== Bacteroides thetaiotaomicron BT_0242 (Putative polysaccharide deacetylase) [Q8AB69] ==

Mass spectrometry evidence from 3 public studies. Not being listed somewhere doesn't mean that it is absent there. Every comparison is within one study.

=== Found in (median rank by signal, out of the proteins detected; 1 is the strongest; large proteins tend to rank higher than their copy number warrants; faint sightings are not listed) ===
  cultured cells	rank 990 of 2000 (3 studies, 760 to 1200)

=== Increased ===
  egg-white protein vs glucose as sole carbon source [Bacteroides thetaiotaomicron VPI-5482 cultures in minimal medium]: 1.9x (n=3)
  rokA (glucokinase) deletion vs wild type [whole cells of Bacteroides thetaiotaomicron VPI-5482]: 1.6x (n=5)
  rokA deletion in ppGpp0 background vs ppGpp0 alone [whole cells of Bacteroides thetaiotaomicron VPI-5482]: 1.8x (n=6)

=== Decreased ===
  BT1221 (G6PDH) deletion vs wild type [whole cells of Bacteroides thetaiotaomicron VPI-5482]: 2x (n=6)